== Deoxyribose 5-phosphate ==

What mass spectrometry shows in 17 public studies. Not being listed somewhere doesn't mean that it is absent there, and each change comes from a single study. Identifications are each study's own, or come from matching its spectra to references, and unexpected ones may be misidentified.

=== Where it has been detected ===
heart (Mus musculus)  2 studies
left ventricle (Homo sapiens)  1 study
HK-2 cells (Homo sapiens)  1 study
786-O cells (Homo sapiens)  1 study
786-M1A cells (Homo sapiens)  1 study
786-M2A cells (Homo sapiens)  1 study
feces (Homo sapiens)  1 study
xenograft tumor (Homo sapiens with Mus musculus)  1 study
lymphoblastoid cells (Homo sapiens)  1 study
urine (Homo sapiens)  1 study
CD4+ T cells (Mus musculus)  1 study
hematopoietic stem and progenitor cells (Mus musculus)  1 study
tumor-infiltrating neutrophils (Mus musculus)  1 study
frontal cortex (Mus musculus)  1 study
lung (Mus musculus)  1 study
spleen (Mus musculus)  1 study
thymus (Mus musculus)  1 study
extensor digitorum longus muscle (Mus musculus)  1 study
soleus muscle (Mus musculus)  1 study
astrocytes (Mus musculus)  1 study
infected red blood cells (Plasmodium falciparum with Homo sapiens)  1 study
cerebral cortex (Rattus norvegicus)  1 study
right atrium (Rattus norvegicus)  1 study

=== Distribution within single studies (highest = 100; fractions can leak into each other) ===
Homo sapiens: 786-M2A cells 100, 786-M1A cells 80, 786-O cells 72, HK-2 cells 29

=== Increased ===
786-M1A ccRCC cells vs HK2 renal epithelial cells, in human 786-M1A clear cell renal carcinoma metastatic cells cultured in Plasmax with 2.5% FBS vs human HK2 renal proximal tubule epithelial cells cultured in Plasmax with 2.5% FBS: 3.8× (n=12)
786-M2A ccRCC cells vs HK2 renal epithelial cells, in human 786-M2A clear cell renal carcinoma metastatic cells cultured in Plasmax with 2.5% FBS vs human HK2 renal proximal tubule epithelial cells cultured in Plasmax with 2.5% FBS: 4.1× (n=12)
786-O ccRCC cells vs HK2 renal epithelial cells, in human 786-O clear cell renal carcinoma cells cultured in Plasmax with 2.5% FBS vs human HK2 renal proximal tubule epithelial cells cultured in Plasmax with 2.5% FBS: 3.1× (n=12)

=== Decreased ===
24-month-old vs 3-month-old, in heart of female C57BL/6NCrl mice: 1.8× (n=7)
indolmycin vs untreated, 78 h after drug administration (second cycle, 34 hpi), in P. falciparum 3D7-infected human erythrocyte cultures: 3.1× (n=3)
indolmycin vs untreated, 88 h after drug administration (second cycle, 44 hpi), in P. falciparum 3D7-infected human erythrocyte cultures: 7.5× (n=3)
25 min ischemia with 30 min reperfusion vs non-ischemic control, in right atrial tissue of ex vivo Langendorff-perfused rat hearts: 6.5× (n=3)